**Small molecules identified in dry-cured salami by LC-MS/MS**

Salami is a dry-fermented sausage made from seasoned ground meat that is cured and fermented by lactic acid bacteria. Ethanol extracts of salami were analysed by reversed-phase LC-MS/MS in positive ion mode, and compounds were named by library matching of fragment spectra.

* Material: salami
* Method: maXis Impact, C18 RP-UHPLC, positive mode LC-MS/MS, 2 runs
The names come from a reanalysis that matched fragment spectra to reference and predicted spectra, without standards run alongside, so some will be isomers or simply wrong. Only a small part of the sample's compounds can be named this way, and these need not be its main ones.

| metabolite | runs identified in |
| --- | --- |
| Carnosine | 2/2 |
| Phenylalanine | 2/2 |
| Piperine | 2/2 |
| Tryptophan | 2/2 |
| Tyrosine | 2/2 |
| Feruloyltyramine | 1/2 |
| Histidine | 1/2 |
| Piperanine | 1/2 |
| Piperolein B | 1/2 |
| Piperylin | 1/2 |
| Valylproline | 1/2 |

Carnosine, a histidine-containing dipeptide abundant in skeletal muscle, reflects the meat base. Piperine, piperanine, piperolein B and piperylin are all black pepper alkaloids, pointing to pepper in the seasoning.